Ovis aries Plectin (JEQ12_019141)

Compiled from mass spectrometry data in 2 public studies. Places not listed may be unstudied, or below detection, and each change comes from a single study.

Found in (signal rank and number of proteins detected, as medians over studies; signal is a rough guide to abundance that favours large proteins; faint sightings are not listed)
- liver [no. 220 of 4800 (1 study)]

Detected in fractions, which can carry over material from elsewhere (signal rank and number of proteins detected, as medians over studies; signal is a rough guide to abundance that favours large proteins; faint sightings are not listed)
- amniotic epithelial cells, culture medium [no. 130 of 2400 (1 study)]
- amniotic epithelial cells, microvesicle-depleted culture medium [no. 240 of 2100 (1 study)]